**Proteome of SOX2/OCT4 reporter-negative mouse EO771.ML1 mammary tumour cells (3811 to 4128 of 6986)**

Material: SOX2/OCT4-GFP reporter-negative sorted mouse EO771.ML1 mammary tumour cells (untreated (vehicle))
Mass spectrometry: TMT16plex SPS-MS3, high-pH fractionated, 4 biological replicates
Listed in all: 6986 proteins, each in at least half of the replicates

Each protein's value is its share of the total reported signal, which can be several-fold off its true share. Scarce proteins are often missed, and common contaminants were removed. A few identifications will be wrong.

gene	protein_name	abundance (ppm)
Nfatc3	Nuclear factor of activated T-cells c3 isoform IAL-Xa	65
Tmem109	Voltage-gated monoatomic cation channel TMEM109	65
Papd5	Terminal nucleotidyltransferase 4B	65
Psmb10	Proteasome subunit beta	64
Nsmce1	Non-SMC element 1 homolog (S. cerevisiae), isoform CRA_b	64
Tatdn1	Deoxyribonuclease TATDN1	64
Gipc1	PDZ domain-containing protein GIPC1	64
Lpgat1	Lpgat1 protein	64
Cyba	Cytochrome b-245 light chain	64
Mtmr3	MCG9626, isoform CRA_b	64
Yars2	Tyrosine--tRNA ligase, mitochondrial	64
Brap	BRCA1-associated protein	64
Tra2b	Transformer-2 protein homolog beta	64
Arhgap22	Rho GTPase-activating protein 22	64
Sdc1	Syndecan	64
Manba	Beta-mannosidase	64
Hmg20a	High mobility group protein 20A	64
Commd3	COMM domain-containing protein 3	64
Mvb12a	Multivesicular body subunit 12A	64
Pip5k1c	Phosphatidylinositol 4-phosphate 5-kinase type-1 gamma	64
Gale	UDP-glucose 4-epimerase	64
Gmppa	NTP_transferase domain-containing protein	64
Irf9	Interferon regulatory factor 9	64
Armh3	Armadillo-like helical domain-containing protein 3	64
Mrrf	Ribosome-recycling factor, mitochondrial	64
Ints5	Integrator complex subunit 5	64
Brpf1	Bromodomain and PHD finger containing, 1	64
Pip4p2	Type 2 phosphatidylinositol 4,5-bisphosphate 4-phosphatase	64
Snrpc	U1 small nuclear ribonucleoprotein C	64
Surf2	Surfeit gene 2	64
Layn	Layilin	64
Chkb	Choline/ethanolamine kinase	64
Rbsn	Rabenosyn-5	64
Fam118b	Protein FAM118B	63
Casp9	Caspase9	63
Gspt2	Eukaryotic peptide chain release factor GTP-binding subunit ERF3B	63
Bend3	BEN domain-containing protein 3	63
Dnaaf10	Dynein axonemal assembly factor 10	63
A0A068F126	Glyco-gag polyprotein	63
Dppa4	Developmental pluripotency-associated protein 4	63
Jade3	Protein Jade-3	63
Gins2	DNA replication complex GINS protein PSF2	63
Mkrn2	E3 ubiquitin-protein ligase makorin-2	63
Ccnk	Cyclin-K	63
Ecsit	Evolutionarily conserved signaling intermediate in Toll pathway, mitochondrial	63
Cwc15	Spliceosome-associated protein CWC15 homolog	63
Mlst8	Target of rapamycin complex subunit LST8	63
Taf4a	TATA-binding protein associated factor TAFII135	63
Apobec3	DNA dC->dU-editing enzyme APOBEC-3	63
Bag1	BAG family molecular chaperone regulator 1	63
Atg2a	Autophagy-related protein 2 homolog A	63
Asb6	Ankyrin repeat and SOCS box-containing protein 6	63
Gzf1	GDNF-inducible zinc finger protein 1	63
Itgb2	Integrin beta	63
Zeb2	Zinc finger E-box-binding homeobox 2	63
Arhgef11	Rho guanine nucleotide exchange factor (GEF) 11	63
Xrcc1	Uncharacterized protein	63
Cltb	Clathrin light chain	63
Commd7	Commd7 protein	63
Casp8	Caspase 8, isoform CRA_a	63
Srek1ip1	Protein SREK1IP1	63
Sh2b1	SH2B adapter protein 1	63
Slc1a5	Amino acid transporter	63
Leprel4	Endoplasmic reticulum protein SC65	63
Osbpl9	Oxysterol-binding protein	63
Gnaq	Guanine nucleotide-binding protein G(q) subunit alpha	63
Morc1	MORC family CW-type zinc finger protein 1	63
Pofut1	GDP-fucose protein O-fucosyltransferase 1	63
Recql	ATP-dependent DNA helicase Q1	63
Smyd2	N-lysine methyltransferase SMYD2	63
Haus1	HAUS augmin-like complex subunit 1	63
Dicer1	Endoribonuclease Dicer	63
Mtch1	Mitochondrial carrier homolog 1	63
Coq7	5-demethoxyubiquinone hydroxylase, mitochondrial	62
Tnip1	TNFAIP3-interacting protein 1	62
Rbm8a	RNA-binding protein 8A	62
Rps6kb1	Ribosomal protein S6 kinase beta-1	62
Bcl2l13	Bcl-2-like protein 13	62
Nupl2	Nucleoporin-like 2	62
Cenph	Centromere protein H	62
Sh3bgrl2	SH3 domain-binding glutamic acid-rich-like protein	62
Sox5	Sox5-BLM isoform	62
Ercc2	Helicase ATP-binding domain-containing protein	62
Gpn1	GPN-loop GTPase 1	62
Ppic	Peptidyl-prolyl cis-trans isomerase C	62
Fgfr1	Fibroblast growth factor receptor 1	62
Sms	Spermine synthase	62
Aasdhppt	L-aminoadipate-semialdehyde dehydrogenase-phosphopantetheinyl transferase	62
Polr2h	DNA-directed RNA polymerases I, II, and III subunit RPABC3	62
Txndc9	Thioredoxin domain-containing protein 9	62
Ptpn14	Tyrosine-protein phosphatase non-receptor type 14	62
Atn1	Atrophin-1	62
B3GNT2	N-acetyllactosaminide beta-1,3-N-acetylglucosaminyltransferase 2	62
Ppp1cb	Serine/threonine-protein phosphatase PP1-beta catalytic subunit	62
Xaf1	XIAP-associated factor 1	62
Cep350	Centrosome-associated protein 350	62
Ttc5	Uncharacterized protein	62
Uqcrh	Cytochrome b-c1 complex subunit 6, mitochondrial	62
Ubap1	Ubiquitin-associated protein 1	62
Parl	Presenilins-associated rhomboid-like protein, mitochondrial	62
Degs1	Sphingolipid delta(4)-desaturase DES1	62
Gpatch1	G patch domain-containing protein 1	62
Cers5	Ceramide synthase 5	62
Grhpr	Glyoxylate reductase/hydroxypyruvate reductase	62
Ngdn	Neuroguidin	61
Nsa2	Ribosome biogenesis protein NSA2 homolog	61
Atp6v0a2	V-type proton ATPase 116 kDa subunit a 2	61
Gnpnat1	Glucosamine 6-phosphate N-acetyltransferase	61
Ctbp1	C-terminal-binding protein 1	61
Gns	N-acetylglucosamine-6-sulfatase	61
F3	Tissue factor	61
Mospd2	Motile sperm domain-containing protein 2	61
Sapcd2	Suppressor APC domain-containing protein 2	61
Cdt1	DNA replication factor Cdt1	61
Tasor2	Protein TASOR 2	61
Kansl3	KAT8 regulatory NSL complex subunit 3	61
Hps6	BLOC-2 complex member HPS6	61
Uqcrfs1	Cytochrome b-c1 complex subunit Rieske, mitochondrial	61
Ethe1	Persulfide dioxygenase ETHE1, mitochondrial	61
Enoph1	Enolase-phosphatase E1	61
Atp11a	Phospholipid-transporting ATPase	61
Nptxr	Uncharacterized protein	61
Pgls	6-phosphogluconolactonase	61
Ggcx	Gamma-glutamyl carboxylase	61
Clk4	Dual specificity protein kinase CLK4	61
Aff4	AF4/FMR2 family member 4	61
2310022B05Rik	Uncharacterized protein C1orf198 homolog	61
Med4	Mediator of RNA polymerase II transcription subunit 4	61
Slc25a11	Solute carrier family 25 (Mitochondrial carrier oxoglutarate carrier), member 11, isoform CRA_b	61
Atpaf2	ATP synthase mitochondrial F1 complex assembly factor 2	61
Pafah2	Platelet-activating factor acetylhydrolase	61
Xpo6	Exportin-6	61
Dennd4b	DENN domain-containing protein 4B	61
Synj1	Synaptojanin-1	61
Galnt4	Polypeptide N-acetylgalactosaminyltransferase 4	61
Sord	Sorbitol dehydrogenase	61
Terf2ip	Telomeric repeat-binding factor 2-interacting protein 1	61
Hspb8	Heat shock protein beta-8	61
Sap130	Histone deacetylase complex subunit SAP130	61
Hps3	Hermansky-Pudlak syndrome 3 protein homolog	61
Nt5dc1	5'-nucleotidase domain-containing protein 1	61
Zfp217	Zinc finger protein 217	61
Ccnd2	Ccnd2 protein	61
Echdc3	Enoyl-CoA hydratase domain-containing protein 3, mitochondrial	61
Pycr2	Pyrroline-5-carboxylate reductase	61
Rpusd4	Pseudouridylate synthase RPUSD4, mitochondrial	61
Iffo2	Intermediate filament family orphan 2	60
Ccdc127	Coiled-coil domain-containing protein 127	60
Hagh	Hydroxyacylglutathione hydrolase, mitochondrial	60
Ubxn6	UBX domain-containing protein 6	60
Acvr1	Activin receptor type-1	60
Coq6	Ubiquinone biosynthesis monooxygenase COQ6, mitochondrial	60
Ppm1l	Protein phosphatase 1L	60
Sinhcaf	SIN3-HDAC complex-associated factor	60
Srsf2	RRM domain-containing protein	60
Phf2	Lysine-specific demethylase PHF2	60
Pih1d1	PIH1 domain-containing protein 1	60
Znf277	Zinc finger protein 277	60
Acox1	Peroxisomal acyl-coenzyme A oxidase 1	60
Cd47	Integrin-associated protein	60
Pnpla6	Patatin-like phospholipase domain-containing protein 6	60
Renbp	N-acylglucosamine 2-epimerase	60
Atpaf1	ATP synthase mitochondrial F1 complex assembly factor 1	60
Rfx1	MHC class II regulatory factor RFX1	60
Mapre2	Microtubule-associated protein RP/EB family member 2	60
Katna1	Katanin p60 ATPase-containing subunit A1	60
Clcn6	Chloride channel protein	60
Mlh1	DNA mismatch repair protein Mlh1	60
Guf1	Translation factor Guf1, mitochondrial	60
Taf1	Transcription initiation factor TFIID subunit	60
Rlig1	RNA ligase 1	60
Slc20a2	Sodium-dependent phosphate transporter 2	60
Uqcc2	Ubiquinol-cytochrome c reductase complex assembly factor 2	60
Smyd5	Protein-lysine N-trimethyltransferase SMYD5	60
Maea	E3 ubiquitin-protein transferase MAEA	60
Mrps28	Small ribosomal subunit protein bS1m	59
Vps4a	Uncharacterized protein	59
Taf5	Transcription initiation factor TFIID subunit 5	59
Dpm1	Dolichol-phosphate mannosyltransferase subunit 1	59
Glipr2	Golgi-associated plant pathogenesis-related protein 1	59
Nhsl1	NHS-like protein 1	59
Prc1	Protein regulator of cytokinesis 1	59
Paip2	Polyadenylate-binding protein-interacting protein 2	59
Rint1	RAD50-interacting protein 1	59
Crtc2	CREB-regulated transcription coactivator 2	59
Rtp4	Receptor-transporting protein 4	59
Cyb5r1	NADH-cytochrome b5 reductase 1	59
Csrp2	Smooth muscle LIM protein	59
Mtres1	Mitochondrial transcription rescue factor 1	59
Psmb6	Proteasome subunit beta type-6	59
Asap2	MKIAA0400 protein	59
Plekho2	Pleckstrin homology domain-containing family O member 2	59
Senp3	Sentrin-specific protease 3	59
Septin6	Septin-6	59
Hoxd10	Homeobox protein Hox-D10	59
Dgcr8	Microprocessor complex subunit DGCR8	59
Ubac2	Ubiquitin-associated domain-containing protein 2	59
Sp110	Sp110 nuclear body protein	59
Chmp6	Chromatin modifying protein 6	59
Nol9	Polynucleotide 5'-hydroxyl-kinase NOL9	59
Ndufb7	NADH dehydrogenase [ubiquinone] 1 beta subcomplex subunit 7	59
Ifi205a	Interferon-activable protein 205-A	59
Msantd2	Myb/SANT-like DNA-binding domain-containing protein 2	59
Naa40	N-alpha-acetyltransferase 40	59
Mrpl54	Large ribosomal subunit protein mL54	59
Vps45	Vacuolar protein sorting-associated protein 45	59
Brd1	Bromodomain-containing protein 1	59
Dis3l	DIS3-like exonuclease 1	59
Bphl	AB hydrolase-1 domain-containing protein	59
Hcfc2	Host cell factor 2	58
Rab5b	RAB5B, member RAS oncogene family	58
Ska2	SKA complex subunit 2	58
Cds2	Phosphatidate cytidylyltransferase	58
Praf2	PRA1 family protein 2	58
Polr2i	DNA-directed RNA polymerase II subunit RPB9	58
Elp5	Elongator complex protein 5	58
Igf1r	Tyrosine-protein kinase receptor	58
Rpp30	Ribonuclease P protein subunit p30	58
Tmlhe	Trimethyllysine dioxygenase, mitochondrial	58
Gm45837	Phosphodiesterase	58
Fam83d	Protein FAM83D	58
Vamp8	Vesicle-associated membrane protein 8	58
Selenof	Selenoprotein F	58
Ppip5k2	Inositol hexakisphosphate and diphosphoinositol-pentakisphosphate kinase 2	58
Slain2	SLAIN motif-containing protein 2	58
Ptcd1	Uncharacterized protein	58
Pex1	Peroxisomal ATPase PEX1	58
Dbr1	Lariat debranching enzyme	58
Ggct	Gamma-glutamylcyclotransferase	58
Gcdh	Glutaryl-CoA dehydrogenase, mitochondrial	58
Aldh1l1	10-formyltetrahydrofolate dehydrogenase	58
1810030O07Rik	Uncharacterized protein	58
Suds3	Sin3 histone deacetylase corepressor complex component SDS3	58
Snrpb2	U2 small nuclear ribonucleoprotein B''	58
Nek6	Serine/threonine-protein kinase Nek6	58
Slc23a2	Solute carrier family 23 member 2	58
Gclm	Aldo_ket_red domain-containing protein	58
Dbn1	Drebrin	58
Tmem9b	Transmembrane protein 9B	58
Mrpl9	Mitochondrial ribosomal protein L9	58
Phpt1	14 kDa phosphohistidine phosphatase	58
Lrrc8a	Volume-regulated anion channel subunit LRRC8A	58
Ccdc137	Coiled-coil domain-containing protein 137	58
Tns1	Tensin-1	58
Fbxo3	F-box only protein 3	58
Atp5mk	ATP synthase F(0) complex subunit k, mitochondrial	58
Ncoa2	Nuclear receptor coactivator	58
Elob	Elongin-B	57
Glb1	Glb1 protein	57
Appl1	DCC-interacting protein 13-alpha	57
Klhl11	Kelch-like 11 (Drosophila)	57
Hsd17b7	3-keto-steroid reductase/17-beta-hydroxysteroid dehydrogenase 7	57
Zng1	Zinc-regulated GTPase metalloprotein activator 1	57
Arglu1	Arginine and glutamate-rich protein 1	57
Rin1	Ras and Rab interactor 1	57
Adamts1	A disintegrin and metalloproteinase with thrombospondin motifs 1	57
Ppp1r11	E3 ubiquitin-protein ligase PPP1R11	57
Trmt10a	tRNA methyltransferase 10 homolog A	57
Map3k7	Mitogen-activated protein kinase kinase kinase 7	57
Rpp38	Ribonuclease P protein subunit p38	57
Sqle	Squalene epoxidase	57
R3hdm1	R3hdm1 protein	57
Nif3l1	NIF3-like protein 1	57
Lamb2	Laminin subunit beta-2	57
Pithd1	PITH domain-containing protein 1	57
Micu2	Calcium uptake protein 2, mitochondrial	57
Rab5a	Ras-related protein Rab-5A	57
Dlg5	Disks large homolog 5	57
Tfe3	Transcription factor E3	57
Knop1	Lysine-rich nucleolar protein 1	57
Blm	Bloom syndrome protein homolog	57
Orc6	Origin recognition complex subunit 6	57
Uhrf1bp1	UHRF1 (ICBP90)-binding protein 1	57
Clk2-scamp3	Secretory carrier-associated membrane protein	57
Ercc4	DNA repair endonuclease XPF	57
Plekhm2	Pleckstrin homology domain-containing family M member 2	57
Otc	Ornithine transcarbamylase, isoform CRA_a	57
Comt	Catechol O-methyltransferase	56
Angptl2	Angiopoietin-related protein 2	56
Hmgn2	Hmgn2 protein	56
Sypl	Synaptophysin-like protein	56
Gid4	Glucose-induced degradation protein 4 homolog	56
Trim27	Zinc finger protein RFP	56
Vangl1	Vang-like protein 1	56
Dppa2	Developmental pluripotency associated 2	56
Znf281	Zinc finger protein 281	56
Agap1	Arf-GAP with GTPase, ANK repeat and PH domain-containing protein 1	56
Rbbp9	Retinoblastoma binding protein 9	56
Uimc1	BRCA1-A complex subunit RAP80	56
Mcub	Calcium uniporter regulatory subunit MCUb, mitochondrial	56
Sh3pxd2b	SH3 and PX domains 2B	56
Pole4	DNA polymerase epsilon subunit 4	56
Rpp25l	Ribonuclease P protein subunit p25-like protein	56
Mrpl28	Large ribosomal subunit protein bL28m	56
Arid1b	AT-rich interactive domain-containing protein 1B	56
Npc2	ML domain-containing protein	56
Exosc5	Uncharacterized protein	56
Cmss1	Protein CMSS1	56
Farp2	FERM, ARHGEF and pleckstrin domain-containing protein 2	56
Coq5	2-methoxy-6-polyprenyl-1,4-benzoquinol methylase, mitochondrial	56
Aagab	Alpha- and gamma-adaptin-binding protein p34	56
Nadk	NAD kinase	56
Ctsz	Cathepsin Z	56
Itga1	Integrin alpha-1	56
Ythdc2	3'-5' RNA helicase YTHDC2	56
Fbxo30	F-box only protein 30	56
Odf2	Outer dense fiber protein 2	56
Bnip2	BCL2/adenovirus E1B 19 kDa protein-interacting protein 2	56
Ndfip1	NEDD4 family-interacting protein 1	56
Irf2bp1	Interferon regulatory factor 2-binding protein 1	56
Zfp644	Zinc finger protein 644	56
AI607873	Interferon-activated gene 207	56
Eif4a2	Eukaryotic initiation factor 4A-II	56
Kctd10	BTB/POZ domain-containing adapter for CUL3-mediated RhoA degradation protein 3	56
Exd2	Exonuclease 3'-5' domain-containing protein 2	56
Tulp3	Tubby-related protein 3	55
Pir	Pirin	55
Rab34	Ras-related protein Rab-34	55